**Proteome of human primary proximal tubular epithelial cells under normoxia (rows 1–488 of 6354)**

Proximal tubular epithelial cells were isolated from normal renal cortex next to renal cell carcinomas removed at nephrectomy, sorted for the water channel aquaporin-1 and grown in culture. The cells were held in serum-free medium and then kept at ordinary atmospheric oxygen (20%) for 24 hours, as the control arm of a hypoxia experiment. They were studied as a model of tubular injury in chronic kidney disease.

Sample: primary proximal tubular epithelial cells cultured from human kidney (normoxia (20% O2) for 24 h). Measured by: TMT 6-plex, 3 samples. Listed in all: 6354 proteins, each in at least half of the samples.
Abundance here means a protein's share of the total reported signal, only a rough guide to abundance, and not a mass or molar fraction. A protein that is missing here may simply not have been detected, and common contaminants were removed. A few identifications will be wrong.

rank	gene_name	protein_name	abundance (%)
1	AHNAK	Neuroblast differentiation-associated protein AHNAK	1.2
2	VIM	Vimentin	1.2
3	PLEC	Plectin	0.97
4	ANXA2	Annexin A2	0.78
5	MYOF	Myoferlin	0.67
6	ACTB	Actin, cytoplasmic 1	0.62
7	HSPD1	60 kDa heat shock protein, mitochondrial	0.57
8	FN1	Fibronectin	0.56
9	MYH9	Myosin-9	0.54
10	ACTN4	Alpha-actinin-4	0.53
11	LMNA	Prelamin-A/C	0.47
12	ATP5F1A	ATP synthase F(1) complex subunit alpha, mitochondrial	0.42
13	PKM	Pyruvate kinase PKM	0.4
14	H2BC17	Histone H2B type 1-O	0.4
15	ATP5F1B	ATP synthase F(1) complex subunit beta, mitochondrial	0.39
16	H4C1	Histone H4	0.38
17	HSP90B1	Endoplasmin	0.38
18	HSPA5	Endoplasmic reticulum chaperone BiP	0.36
19	CLTC	Clathrin heavy chain 1	0.36
20	HSPA9	Stress-70 protein, mitochondrial	0.33
21	P4HB	Protein disulfide-isomerase	0.31
22	HNRNPA2B1	Heterogeneous nuclear ribonucleoproteins A2/B1	0.31
23	LRPPRC	Leucine-rich PPR motif-containing protein, mitochondrial	0.3
24	VDAC1	Non-selective voltage-gated ion channel VDAC1	0.3
25	FLNA	Filamin-A	0.29
26	CANX	Calnexin	0.27
27	ITGB1	Integrin beta-1	0.26
28	HADHA	Trifunctional enzyme subunit alpha, mitochondrial	0.26
29	HNRNPC	Heterogeneous nuclear ribonucleoproteins C1/C2	0.25
30	CKAP4	Cytoskeleton-associated protein 4	0.25
31	GAPDH	Glyceraldehyde-3-phosphate dehydrogenase	0.25
32	PDIA3	Protein disulfide-isomerase A3	0.25
33	ATP1A1	Sodium/potassium-transporting ATPase subunit alpha-1	0.25
34	ENO1	Alpha-enolase	0.25
35	KTN1	Kinectin	0.24
36	IMMT	MICOS complex subunit MIC60	0.24
37	SLC25A6	ADP/ATP translocase 3	0.23
38	MSN	Moesin	0.23
39	ANPEP	Aminopeptidase N	0.23
40	TUBA1A	Tubulin alpha-1A chain	0.23
41	ITGAV	Integrin alpha-V	0.23
42	RPN1	Dolichyl-diphosphooligosaccharide--protein glycosyltransferase subunit 1	0.22
43	HNRNPU	Heterogeneous nuclear ribonucleoprotein U	0.22
44	ACTN1	Alpha-actinin-1	0.22
45	TUBB4B	Tubulin beta-4B chain	0.21
46	NCL	Nucleolin	0.21
47	HSPE1	10 kDa heat shock protein, mitochondrial	0.21
48	CALR	Calreticulin	0.21
49	LMNB1	Lamin-B1	0.21
50	HSPG2	Basement membrane-specific heparan sulfate proteoglycan core protein	0.2
51	MDH2	Malate dehydrogenase, mitochondrial	0.2
52	PRKDC	DNA-dependent protein kinase catalytic subunit	0.2
53	HSPA8	Heat shock cognate 71 kDa protein	0.2
54	TLN1	Talin-1	0.19
55	SPTAN1	Spectrin alpha chain, non-erythrocytic 1	0.19
56	TUFM	Elongation factor Tu, mitochondrial	0.19
57	HADHB	Trifunctional enzyme subunit beta, mitochondrial	0.18
58	HSP90AA1	Heat shock protein HSP 90-alpha	0.18
59	SPTBN1	Spectrin beta chain, non-erythrocytic 1	0.18
60	PSAP	Saposin-D	0.18
61	RBMX	RNA-binding motif protein, X chromosome	0.18
62	H1-3	Histone H1.3	0.18
63	LGALS1	Galectin-1	0.17
64	LMNB2	Lamin B2, isoform CRA_a	0.17
65	SHMT2	Serine hydroxymethyltransferase, mitochondrial	0.17
66	HNRNPA3	Heterogeneous nuclear ribonucleoprotein A3	0.17
67	ILF3	Interleukin enhancer-binding factor 3	0.17
68	ACADVL	Very long-chain specific acyl-CoA dehydrogenase, mitochondrial	0.16
69	PHB2	Prohibitin-2	0.16
70	GOT2	Aspartate aminotransferase, mitochondrial	0.16
71	HSD17B4	Peroxisomal multifunctional enzyme type 2	0.16
72	SYNCRIP	Heterogeneous nuclear ribonucleoprotein Q	0.16
73	HNRNPA1	Heterogeneous nuclear ribonucleoprotein A1	0.15
74	GOLGB1	Golgin subfamily B member 1	0.15
75	RRBP1	Ribosome-binding protein 1	0.15
76	LDHA	L-lactate dehydrogenase A chain	0.15
77	TOP2B	DNA topoisomerase 2-beta	0.14
78	VCL	Vinculin	0.14
79	RPS27A	Ubiquitin-ribosomal protein eS31 fusion protein	0.14
80	SNRNP200	U5 small nuclear ribonucleoprotein 200 kDa helicase	0.14
81	PDIA4	Protein disulfide-isomerase A4	0.14
82	SLC25A3	Solute carrier family 25 member 3	0.14
83	IQGAP1	Ras GTPase-activating-like protein IQGAP1	0.14
84	ATP2A2	Sarcoplasmic/endoplasmic reticulum calcium ATPase 2	0.14
85	H3C1	Histone H3.1	0.14
86	GLUD1	Glutamate dehydrogenase 1, mitochondrial	0.14
87	MATR3	Matrin-3	0.14
88	BCAP31	B-cell receptor-associated protein 31	0.14
89	LONP1	Lon protease homolog, mitochondrial	0.14
90	SQOR	Sulfide:quinone oxidoreductase, mitochondrial	0.14
91	VDAC2	Non-selective voltage-gated ion channel VDAC2	0.14
92	IDH2	Isocitrate dehydrogenase [NADP], mitochondrial	0.14
93	GLS	Glutaminase kidney isoform, mitochondrial	0.14
94	SFPQ	Splicing factor, proline- and glutamine-rich	0.14
95	ANXA6	Annexin A6	0.13
96	CTNNA1	Catenin alpha-1	0.13
97	NNT	NAD(P) transhydrogenase, mitochondrial	0.13
98	EEF2	Elongation factor 2	0.13
99	IKBIP	Inhibitor of nuclear factor kappa-B kinase-interacting protein	0.13
100	DYNC1H1	Cytoplasmic dynein 1 heavy chain 1	0.13
101	HNRNPM	Heterogeneous nuclear ribonucleoprotein M	0.13
102	PPIB	Peptidyl-prolyl cis-trans isomerase B	0.13
103	TFRC	Transferrin receptor protein 1	0.13
104	HNRNPD	Heterogeneous nuclear ribonucleoprotein D0	0.13
105	MACROH2A1	Core histone macro-H2A.1	0.13
106	PRPF8	Pre-mRNA-processing-splicing factor 8	0.13
107	ITGA3	Integrin alpha-3	0.13
108	VCP	Transitional endoplasmic reticulum ATPase	0.13
109	RTN4	Reticulon-4	0.12
110	PARP1	Poly [ADP-ribose] polymerase 1	0.12
111	DHX9	ATP-dependent RNA helicase A	0.12
112	PGK1	Phosphoglycerate kinase 1	0.12
113	ESYT1	Extended synaptotagmin-1	0.12
114	PHB1	Prohibitin 1	0.12
115	DDX17	Probable ATP-dependent RNA helicase DDX17	0.12
116	HNRNPUL2	Heterogeneous nuclear ribonucleoprotein U-like protein 2	0.12
117	SLC25A5	ADP/ATP translocase 2	0.12
118	PLCB4	1-phosphatidylinositol 4,5-bisphosphate phosphodiesterase beta-4	0.12
119	TPM1	Tropomyosin alpha-1 chain	0.12
120	ITPR3	Inositol 1,4,5-trisphosphate-gated calcium channel ITPR3	0.11
121	RAB7A	Ras-related protein Rab-7a	0.11
122	NONO	Non-POU domain-containing octamer-binding protein	0.11
123	ACTC1	Actin, alpha cardiac muscle 1	0.11
124	TOMM70	Mitochondrial import receptor subunit TOM70	0.11
125	LRP1	Prolow-density lipoprotein receptor-related protein 1	0.11
126	H2AC6	Histone H2A type 1-C	0.11
127	ALDH18A1	Delta-1-pyrroline-5-carboxylate synthase	0.11
128	MVP	Major vault protein	0.11
129	IGF2R	Cation-independent mannose-6-phosphate receptor	0.11
130	SUPT16H	FACT complex subunit SPT16	0.11
131	CTSD	Cathepsin D	0.11
132	ANXA4	Annexin A4	0.11
133	SERPINH1	Serpin H1	0.11
134	DYSF	Dysferlin	0.11
135	RAB1B	Ras-related protein Rab-1B	0.11
136	DDX39B	Spliceosome RNA helicase DDX39B	0.11
137	SOD2	Superoxide dismutase [Mn], mitochondrial	0.11
138	CS	Citrate synthase, mitochondrial	0.11
139	ALDOA	Fructose-bisphosphate aldolase A	0.11
140	PPIA	Peptidyl-prolyl cis-trans isomerase A	0.11
141	CAV1	Caveolin-1	0.11
142	ACO2	Aconitate hydratase, mitochondrial	0.1
143	TGM2	Protein-glutamine gamma-glutamyltransferase 2	0.1
144	HNRNPK	Heterogeneous nuclear ribonucleoprotein K	0.1
145	VDAC3	Non-selective voltage-gated ion channel VDAC3	0.1
146	SRSF1	Serine/arginine-rich-splicing factor 1	0.1
147	MYO1C	Unconventional myosin-Ic	0.1
148	AP2B1	AP-2 complex subunit beta	0.1
149	ASPH	Aspartyl/asparaginyl beta-hydroxylase	0.1
150	CYB5R3	NADH-cytochrome b5 reductase 3	0.1
151	MYH10	Myosin-10	0.1
152	UTRN	Utrophin	0.1
153	HK1	Hexokinase-1	0.1
154	NPM1	Nucleophosmin	0.1
155	EEF1A1	Elongation factor 1-alpha 1	0.1
156	ACAT1	Acetyl-CoA acetyltransferase, mitochondrial	0.1
157	C1QBP	Complement component 1 Q subcomponent-binding protein, mitochondrial	0.1
158	ECHS1	Enoyl-CoA hydratase, mitochondrial	0.1
159	HNRNPL	Heterogeneous nuclear ribonucleoprotein L	0.1
160	XRCC6	X-ray repair cross-complementing protein 6	0.099
161	HKDC1	Hexokinase HKDC1	0.098
162	KRT18	Keratin, type I cytoskeletal 18	0.098
163	P4HA1	Prolyl 4-hydroxylase subunit alpha-1	0.098
164	GNB1	Guanine nucleotide-binding protein G(I)/G(S)/G(T) subunit beta-1	0.098
165	ATP5F1C	ATP synthase F(1) complex subunit gamma, mitochondrial	0.098
166	GANAB	Neutral alpha-glucosidase AB	0.097
167	ATP5PD	ATP synthase peripheral stalk subunit d, mitochondrial	0.097
168	HYOU1	Hypoxia up-regulated protein 1	0.095
169	DLD	Dihydrolipoyl dehydrogenase, mitochondrial	0.095
170	EIF4A3	Eukaryotic initiation factor 4A-III	0.095
171	AIFM1	Apoptosis-inducing factor 1, mitochondrial	0.095
172	SLC25A24	Mitochondrial adenyl nucleotide antiporter SLC25A24	0.094
173	ALCAM	CD166 antigen	0.094
174	TRAP1	Heat shock protein 75 kDa, mitochondrial	0.094
175	PRDX1	Peroxiredoxin-1	0.094
176	DDOST	Dolichyl-diphosphooligosaccharide--protein glycosyltransferase 48 kDa subunit	0.094
177	ITGB3	Integrin beta-3	0.094
178	PITRM1	Presequence protease, mitochondrial	0.094
179	SND1	Staphylococcal nuclease domain-containing protein 1	0.093
180	NT5E	5'-nucleotidase	0.092
181	FLNB	Filamin-B	0.092
182	ATAD3A	ATPase family AAA domain-containing protein 3A	0.092
183	RAB10	Ras-related protein Rab-10	0.092
184	LRRC59	Leucine-rich repeat-containing protein 59	0.091
185	FLOT1	Flotillin-1	0.091
186	SSRP1	FACT complex subunit SSRP1	0.091
187	OGDH	2-oxoglutarate dehydrogenase complex component E1	0.091
188	RPS3A	Small ribosomal subunit protein eS1	0.09
189	BASP1	Brain acid soluble protein 1	0.09
190	SUCLG2	Succinate--CoA ligase [GDP-forming] subunit beta, mitochondrial	0.09
191	SAFB	Scaffold attachment factor B1	0.09
192	SCARB2	Lysosome membrane protein 2	0.089
193	H1-5	Histone H1.5	0.089
194	RPLP0	Large ribosomal subunit protein uL10	0.089
195	FH	Fumarate hydratase, mitochondrial	0.089
196	TAF15	TATA-binding protein-associated factor 2N	0.088
197	H2BC13	Histone H2B type 1-L	0.086
198	IARS2	Isoleucine--tRNA ligase, mitochondrial	0.086
199	HNRNPH1	Heterogeneous nuclear ribonucleoprotein H	0.086
200	APMAP	Adipocyte plasma membrane-associated protein	0.085
201	OPA1	Dynamin-like GTPase OPA1, mitochondrial	0.085
202	NDUFS1	NADH-ubiquinone oxidoreductase 75 kDa subunit, mitochondrial	0.085
203	PDIA6	Protein disulfide-isomerase A6	0.085
204	LDHB	L-lactate dehydrogenase B chain	0.084
205	TOMM40	Mitochondrial import receptor subunit TOM40 homolog	0.084
206	AK2	Adenylate kinase 2, mitochondrial	0.083
207	HLA-A	HLA class I histocompatibility antigen, A alpha chain	0.083
208	CTNND1	Catenin delta-1	0.083
209	NSF	Vesicle-fusing ATPase	0.083
210	GLG1	Golgi apparatus protein 1	0.082
211	SYNE2	Nesprin-2	0.082
212	ABCC4	ATP-binding cassette sub-family C member 4	0.082
213	HNRNPDL	Heterogeneous nuclear ribonucleoprotein D-like	0.082
214	PLOD1	Procollagen-lysine,2-oxoglutarate 5-dioxygenase 1	0.082
215	PLXNB2	Plexin-B2	0.082
216	ALDH1B1	Aldehyde dehydrogenase X, mitochondrial	0.081
217	ETFA	Electron transfer flavoprotein subunit alpha, mitochondrial	0.081
218	RAB11B	Ras-related protein Rab-11B	0.081
219	DPP4	Dipeptidyl peptidase 4	0.081
220	ANXA1	Annexin A1	0.08
221	DNAJC13	DnaJ homolog subfamily C member 13	0.08
222	CALM2	Calmodulin	0.08
223	DLAT	Dihydrolipoyllysine-residue acetyltransferase component of pyruvate dehydrogenase complex, mitochondrial	0.08
224	COPA	Coatomer subunit alpha	0.08
225	SF3B1	Splicing factor 3B subunit 1	0.079
226	LETM1	Mitochondrial proton/calcium exchanger protein	0.078
227	CFL1	Cofilin-1	0.078
228	CHCHD3	MICOS complex subunit MIC19	0.078
229	DLST	Dihydrolipoyllysine-residue succinyltransferase component of 2-oxoglutarate dehydrogenase complex, mitochondrial	0.078
230	GNAI2	Guanine nucleotide-binding protein G(i) subunit alpha-2	0.078
231	AK3	GTP:AMP phosphotransferase AK3, mitochondrial	0.078
232	ERLIN2	Erlin-2	0.078
233	TRA2B	Transformer-2 protein homolog beta	0.078
234	TOP1	DNA topoisomerase 1	0.077
235	TUBB	Tubulin beta chain	0.077
236	SMARCA5	SWI/SNF-related matrix-associated actin-dependent regulator of chromatin subfamily A member 5	0.077
237	RPL6	Large ribosomal subunit protein eL6	0.077
238	UQCRC2	Cytochrome b-c1 complex subunit 2, mitochondrial	0.077
239	CCT8	T-complex protein 1 subunit theta	0.077
240	GSN	Gelsolin	0.077
241	AFG3L2	Mitochondrial inner membrane m-AAA protease component AFG3L2	0.077
242	VAT1	Synaptic vesicle membrane protein VAT-1 homolog	0.077
243	RPL3	Large ribosomal subunit protein uL3	0.077
244	CPD	Carboxypeptidase D	0.076
245	ADAR	Double-stranded RNA-specific adenosine deaminase	0.076
246	ATP2B4	Plasma membrane calcium-transporting ATPase 4	0.076
247	RPN2	Dolichyl-diphosphooligosaccharide--protein glycosyltransferase subunit 2	0.075
248	UGGT1	UDP-glucose:glycoprotein glucosyltransferase 1	0.075
249	TMED10	Transmembrane emp24 domain-containing protein 10	0.075
250	RPS3	Small ribosomal subunit protein uS3	0.075
251	YWHAZ	14-3-3 protein zeta/delta	0.075
252	NOMO1	Nodal modulator 1	0.074
253	LAMB1	Laminin subunit beta-1	0.074
254	UQCRC1	Cytochrome b-c1 complex subunit 1, mitochondrial	0.074
255	ACAA2	3-ketoacyl-CoA thiolase, mitochondrial	0.074
256	CORO1C	Coronin-1C	0.074
257	CAT	Catalase	0.074
258	PRKCSH	Glucosidase 2 subunit beta	0.074
259	PLOD2	Procollagen-lysine,2-oxoglutarate 5-dioxygenase 2	0.074
260	COL1A1	Collagen alpha-1(I) chain	0.073
261	ATP5PO	ATP synthase peripheral stalk subunit OSCP, mitochondrial	0.072
262	HNRNPR	Heterogeneous nuclear ribonucleoprotein R	0.072
263	YWHAE	14-3-3 protein epsilon	0.072
264	AP2A1	AP-2 complex subunit alpha-1	0.071
265	XRCC5	X-ray repair cross-complementing protein 5	0.071
266	ADAM10	Disintegrin and metalloproteinase domain-containing protein 10	0.071
267	PDCD11	Protein RRP5 homolog	0.071
268	SF3B3	Splicing factor 3B subunit 3	0.07
269	SDHA	Succinate dehydrogenase [ubiquinone] flavoprotein subunit, mitochondrial	0.07
270	VAPA	Vesicle-associated membrane protein-associated protein A	0.07
271	RPL4	Large ribosomal subunit protein uL4	0.069
272	GSTK1	Glutathione S-transferase kappa 1	0.069
273	DECR1	2,4-dienoyl-CoA reductase [(3E)-enoyl-CoA-producing], mitochondrial	0.069
274	MACF1	Microtubule-actin cross-linking factor 1, isoforms 1/2/3/4/5	0.069
275	SMC1A	Structural maintenance of chromosomes protein 1A	0.068
276	COX4I1	Cytochrome c oxidase subunit 4 isoform 1, mitochondrial	0.068
277	NUMA1	Nuclear mitotic apparatus protein 1	0.068
278	ATP5PB	ATP synthase peripheral stalk subunit b, mitochondrial	0.068
279	EZR	Ezrin	0.068
280	PDHB	Pyruvate dehydrogenase E1 component subunit beta, mitochondrial	0.068
281	CAVIN1	Caveolae-associated protein 1	0.067
282	FKBP10	Peptidyl-prolyl cis-trans isomerase FKBP10	0.067
283	S100A10	Protein S100-A10	0.067
284	ALDH7A1	Alpha-aminoadipic semialdehyde dehydrogenase	0.067
285	THRAP3	Thyroid hormone receptor-associated protein 3	0.067
286	ERP29	Endoplasmic reticulum resident protein 29	0.067
287	RAB2A	Ras-related protein Rab-2A	0.066
288	ETFB	Electron transfer flavoprotein subunit beta	0.066
289	NME1-NME2	Nucleoside diphosphate kinase	0.066
290	AKAP12	A-kinase anchor protein 12	0.066
291	PCYOX1	Prenylcysteine oxidase 1	0.065
292	TPI1	Triosephosphate isomerase	0.065
293	OXCT1	Succinyl-CoA:3-ketoacid coenzyme A transferase 1, mitochondrial	0.065
294	HSP90AB1	Heat shock protein HSP 90-beta	0.065
295	FLOT2	Flotillin-2	0.065
296	TKT	Transketolase	0.065
297	MLEC	Malectin	0.065
298	ACLY	ATP-citrate synthase	0.065
299	SCP2	Sterol carrier protein 2	0.065
300	EFTUD2	116 kDa U5 small nuclear ribonucleoprotein component	0.064
301	H2AZ1	Histone H2A.Z	0.064
302	CTNNB1	Catenin beta-1	0.064
303	ANXA5	Annexin A5	0.063
304	ECH1	Delta(3,5)-Delta(2,4)-dienoyl-CoA isomerase, mitochondrial	0.063
305	SUCLA2	Succinate--CoA ligase [ADP-forming] subunit beta, mitochondrial	0.063
306	SLC25A11	Mitochondrial 2-oxoglutarate/malate carrier protein	0.063
307	GALNT2	Polypeptide N-acetylgalactosaminyltransferase 2	0.063
308	RSL1D1	Ribosomal L1 domain-containing protein 1	0.063
309	DBN1	Drebrin	0.062
310	SEC22B	Vesicle-trafficking protein SEC22b	0.062
311	AGPS	Alkyldihydroxyacetonephosphate synthase, peroxisomal	0.062
312	HSDL2	Hydroxysteroid dehydrogenase-like protein 2	0.062
313	ILF2	Interleukin enhancer-binding factor 2	0.062
314	CTSB	Cathepsin B	0.062
315	STT3A	Dolichyl-diphosphooligosaccharide--protein glycosyltransferase subunit STT3A	0.062
316	STIP1	Stress-induced-phosphoprotein 1	0.061
317	FBL	rRNA 2'-O-methyltransferase fibrillarin	0.061
318	MAP4	Microtubule-associated protein 4	0.061
319	NDUFV1	NADH dehydrogenase [ubiquinone] flavoprotein 1, mitochondrial	0.061
320	RPS9	Small ribosomal subunit protein uS4	0.061
321	NOP56	Nucleolar protein 56	0.06
322	EDIL3	EGF-like repeat and discoidin I-like domain-containing protein 3	0.06
323	SMC3	Structural maintenance of chromosomes protein 3	0.06
324	GLB1	Beta-galactosidase	0.06
325	HNRNPAB	Heterogeneous nuclear ribonucleoprotein A/B	0.06
326	H1-4	Histone H1.4	0.06
327	RPL17	Large ribosomal subunit protein uL22	0.06
328	TPM4	Tropomyosin alpha-4 chain	0.06
329	PTPRJ	Receptor-type tyrosine-protein phosphatase eta	0.059
330	PML	Protein PML	0.059
331	RAB1A	Ras-related protein Rab-1A	0.059
332	MYO1B	Unconventional myosin-Ib	0.059
333	EPRS1	Bifunctional glutamate/proline--tRNA ligase	0.059
334	HSD17B10	3-hydroxyacyl-CoA dehydrogenase type-2	0.059
335	SEC62	Translocation protein SEC62	0.058
336	MCAM	Cell surface glycoprotein MUC18	0.058
337	COL4A2	Collagen alpha-2(IV) chain	0.058
338	GSTP1	Glutathione S-transferase P	0.058
339	SF3B2	Splicing factor 3B subunit 2	0.058
340	PSIP1	PC4 and SFRS1-interacting protein	0.058
341	PDHA1	Pyruvate dehydrogenase E1 component subunit alpha, somatic form, mitochondrial	0.058
342	PRPF6	Pre-mRNA-processing factor 6	0.058
343	CRYZ	Quinone oxidoreductase	0.058
344	LMAN1	Protein ERGIC-53	0.058
345	KHSRP	Far upstream element-binding protein 2	0.057
346	DDX5	Probable ATP-dependent RNA helicase DDX5	0.057
347	RALY	RNA-binding protein Raly	0.057
348	SNRNP70	U1 small nuclear ribonucleoprotein 70 kDa	0.057
349	VWA8	von Willebrand factor A domain-containing protein 8	0.057
350	CCT2	T-complex protein 1 subunit beta	0.057
351	BSG	Basigin	0.057
352	RPL7	Large ribosomal subunit protein uL30	0.057
353	HEXB	Beta-hexosaminidase subunit beta	0.057
354	MYL12A	Myosin regulatory light chain 12A	0.057
355	MTHFD1L	Monofunctional C1-tetrahydrofolate synthase, mitochondrial	0.057
356	RAI14	Ankycorbin	0.057
357	NBAS	NBAS subunit of NRZ tethering complex	0.056
358	MRC2	C-type mannose receptor 2	0.056
359	COMT	Catechol O-methyltransferase	0.056
360	RAB6A	Ras-related protein Rab-6A	0.056
361	CCDC47	PAT complex subunit CCDC47	0.056
362	GPD2	Glycerol-3-phosphate dehydrogenase, mitochondrial	0.056
363	HNRNPH3	Heterogeneous nuclear ribonucleoprotein H3	0.056
364	TPR	Nucleoprotein TPR	0.056
365	RAB5C	Ras-related protein Rab-5C	0.056
366	ATL3	Atlastin-3	0.056
367	SLC25A13	Electrogenic aspartate/glutamate antiporter SLC25A13, mitochondrial	0.056
368	PABPC1	Polyadenylate-binding protein 1	0.055
369	GCN1	Stalled ribosome sensor GCN1	0.055
370	COPB2	Coatomer subunit beta'	0.055
371	SPTLC1	Serine palmitoyltransferase 1	0.055
372	P4HA2	Prolyl 4-hydroxylase subunit alpha-2	0.055
373	CAP1	Adenylyl cyclase-associated protein 1	0.055
374	LAMC1	Laminin subunit gamma-1	0.055
375	GARS1	Glycine--tRNA ligase	0.054
376	RPL23A	Large ribosomal subunit protein uL23	0.054
377	DDX21	Nucleolar RNA helicase 2	0.054
378	ACAD9	Complex I assembly factor ACAD9, mitochondrial	0.054
379	EGFR	Epidermal growth factor receptor	0.054
380	HSPA4	Heat shock 70 kDa protein 4	0.054
381	CALU	Calumenin	0.053
382	ACADM	Acyl-Coenzyme A dehydrogenase, C-4 to C-12 straight chain, isoform CRA_a	0.053
383	HEATR1	HEAT repeat-containing protein 1	0.053
384	LAP3	Cytosol aminopeptidase	0.053
385	BAZ1B	Tyrosine-protein kinase BAZ1B	0.053
386	CCT3	T-complex protein 1 subunit gamma	0.053
387	UBTF	Nucleolar transcription factor 1	0.053
388	PRDX3	Thioredoxin-dependent peroxide reductase, mitochondrial	0.053
389	PDCD6IP	Programmed cell death 6-interacting protein	0.053
390	MIA3	Transport and Golgi organization protein 1 homolog	0.053
391	LAMA5	Laminin subunit alpha-5	0.053
392	RPL10A	Large ribosomal subunit protein uL1	0.053
393	RPS8	Small ribosomal subunit protein eS8	0.052
394	ABCD3	ATP-binding cassette sub-family D member 3	0.052
395	NAPA	Alpha-soluble NSF attachment protein	0.052
396	TMEM43	Transmembrane protein 43	0.052
397	S100A6	Protein S100-A6	0.052
398	EIF4A1	Eukaryotic initiation factor 4A-I	0.052
399	CCT6A	T-complex protein 1 subunit zeta	0.052
400	TMED2	Transmembrane emp24 domain-containing protein 2	0.052
401	UFL1	E3 UFM1-protein ligase 1	0.052
402	ENPEP	Glutamyl aminopeptidase	0.052
403	CD109	CD109 antigen	0.052
404	RPS13	Small ribosomal subunit protein uS15	0.051
405	PNPT1	Polyribonucleotide nucleotidyltransferase 1, mitochondrial	0.051
406	EPB41L2	Band 4.1-like protein 2	0.051
407	NIPSNAP1	Protein NipSnap homolog 1	0.051
408	DDX3X	ATP-dependent RNA helicase DDX3X	0.051
409	DDX27	Probable ATP-dependent RNA helicase DDX27	0.051
410	AP2M1	AP-2 complex subunit mu	0.051
411	STOML2	Stomatin-like protein 2, mitochondrial	0.051
412	SAMM50	Sorting and assembly machinery component 50 homolog	0.051
413	SON	Protein SON	0.051
414	HM13	Signal peptide peptidase	0.05
415	MOGS	Mannosyl-oligosaccharide glucosidase	0.05
416	NUP205	Nuclear pore complex protein Nup205	0.05
417	ACSL1	Long-chain-fatty-acid--CoA ligase 1	0.05
418	SLIRP	SRA stem-loop-interacting RNA-binding protein, mitochondrial	0.05
419	ME2	NAD-dependent malic enzyme, mitochondrial	0.05
420	TMX1	Thioredoxin-related transmembrane protein 1	0.05
421	NOP58	Nucleolar protein 58	0.049
422	COL18A1	Collagen alpha-1(XVIII) chain	0.049
423	VCAM1	Vascular cell adhesion protein 1	0.049
424	COX5B	Cytochrome c oxidase subunit 5B, mitochondrial	0.049
425	ABCB1	ATP-dependent translocase ABCB1	0.049
426	MRPS22	Small ribosomal subunit protein mS22	0.049
427	SEC63	Translocation protein SEC63 homolog	0.049
428	COLGALT1	Procollagen galactosyltransferase 1	0.049
429	REEP5	Receptor expression-enhancing protein 5	0.049
430	RPS6	Small ribosomal subunit protein eS6	0.048
431	SLC25A12	Electrogenic aspartate/glutamate antiporter SLC25A12, mitochondrial	0.048
432	DSP	Desmoplakin	0.048
433	EMC1	ER membrane protein complex subunit 1	0.048
434	TJP1	Tight junction protein 1 (Zona occludens 1), isoform CRA_a	0.048
435	LMAN2	Vesicular integral-membrane protein VIP36	0.048
436	RPL5	Large ribosomal subunit protein uL18	0.047
437	NDUFS2	NADH dehydrogenase [ubiquinone] iron-sulfur protein 2, mitochondrial	0.047
438	HADH	Hydroxyacyl-coenzyme A dehydrogenase, mitochondrial	0.047
439	LBR	Delta(14)-sterol reductase LBR	0.047
440	HSPA1A	Heat shock 70 kDa protein 1A/1B	0.047
441	PTGFRN	Prostaglandin F2 receptor negative regulator	0.047
442	YME1L1	ATP-dependent zinc metalloprotease YME1L1	0.047
443	SEC61A1	Protein transport protein Sec61 subunit alpha isoform 1	0.047
444	SSR1	Translocon-associated protein subunit alpha	0.047
445	NUP93	Nuclear pore complex protein Nup93	0.047
446	DDX18	ATP-dependent RNA helicase DDX18	0.047
447	TFAM	Transcription factor A, mitochondrial	0.047
448	HMGA1	High mobility group protein HMG-I/HMG-Y	0.047
449	RPS2	Small ribosomal subunit protein uS5	0.047
450	MAP1B	Microtubule-associated protein 1B	0.046
451	DNAJC11	DnaJ homolog subfamily C member 11	0.046
452	DHX15	ATP-dependent RNA helicase DHX15	0.046
453	ACSL4	Long-chain-fatty-acid--CoA ligase 4	0.046
454	HNRNPUL1	Heterogeneous nuclear ribonucleoprotein U-like protein 1	0.046
455	ATP6V1A	V-type proton ATPase catalytic subunit A	0.046
456	CNP	2',3'-cyclic-nucleotide 3'-phosphodiesterase	0.046
457	WDR1	WD repeat-containing protein 1	0.046
458	ABCC1	Multidrug resistance-associated protein 1	0.046
459	MYLK	Myosin light chain kinase, smooth muscle	0.046
460	GFM1	Elongation factor G, mitochondrial	0.046
461	PCK2	Phosphoenolpyruvate carboxykinase [GTP], mitochondrial	0.046
462	AK4	Adenylate kinase 4, mitochondrial	0.046
463	BCLAF1	Bcl-2-associated transcription factor 1	0.046
464	RPL13	Large ribosomal subunit protein eL13	0.045
465	VCAN	Versican core protein	0.045
466	RALA	Ras-related protein Ral-A	0.045
467	MTDH	Protein LYRIC	0.045
468	CNDP2	Cytosolic non-specific dipeptidase	0.045
469	ACSL3	Fatty acid CoA ligase Acsl3	0.045
470	UBA1	Ubiquitin-like modifier-activating enzyme 1	0.045
471	IDH3A	Isocitrate dehydrogenase [NAD] subunit alpha, mitochondrial	0.045
472	TOR1AIP1	Torsin-1A-interacting protein 1	0.045
473	EPHX1	Epoxide hydrolase 1	0.045
474	PA2G4	Proliferation-associated protein 2G4	0.045
475	TIMM44	Mitochondrial import inner membrane translocase subunit TIM44	0.045
476	HMGCL	Hydroxymethylglutaryl-CoA lyase, mitochondrial	0.045
477	JUP	Junction plakoglobin	0.045
478	NCEH1	Neutral cholesterol ester hydrolase 1	0.045
479	DHCR24	Delta(24)-sterol reductase	0.045
480	ARF4	ADP-ribosylation factor 4	0.045
481	ACIN1	Apoptotic chromatin condensation inducer in the nucleus	0.045
482	NPEPPS	Puromycin-sensitive aminopeptidase	0.045
483	GNA13	Guanine nucleotide-binding protein subunit alpha-13	0.044
484	COL4A1	Collagen alpha-1(IV) chain	0.044
485	CCT5	T-complex protein 1 subunit epsilon	0.044
486	EEA1	Early endosome antigen 1	0.044
487	EIF5B	Eukaryotic translation initiation factor 5B	0.044
488	PFKP	ATP-dependent 6-phosphofructokinase, platelet type	0.044

Aminopeptidase N (ANPEP), a brush-border enzyme of the proximal tubule, and the sodium pump subunit ATP1A1 are among the most abundant proteins. Vimentin, fibronectin and the basement-membrane proteoglycan perlecan (HSPG2) also rank high, which is common when tubular cells dedifferentiate in culture.